Title: Pseudomonas aeruginosa PA3865 (Probable amino acid binding protein)

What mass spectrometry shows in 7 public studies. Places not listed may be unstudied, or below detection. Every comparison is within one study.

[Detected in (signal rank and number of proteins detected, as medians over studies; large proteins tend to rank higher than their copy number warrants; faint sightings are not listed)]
cultured cells (Pseudomonas aeruginosa with Pseudomonas phage WCHPA-P1); #900 of 3400 (1 study)
cultured cells (Pseudomonas aeruginosa with Pseudomonas phage phiKZ); #1100 of 2700 (1 study)
cultured cells; #1200 of 3300 (4 studies, 840 to 1500)

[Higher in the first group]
oxaborole-resistant mutant 7 vs wild type [Pseudomonas aeruginosa cultured in LB medium to early stationary phase]: 2-fold (n=4)
oxaborole-resistant mutant 10 vs wild type [Pseudomonas aeruginosa cultured in LB medium to early stationary phase]: 3.9-fold (n=4)
oxaborole-resistant mutant 11 vs wild type [Pseudomonas aeruginosa cultured in LB medium to early stationary phase]: 2.2-fold (n=4)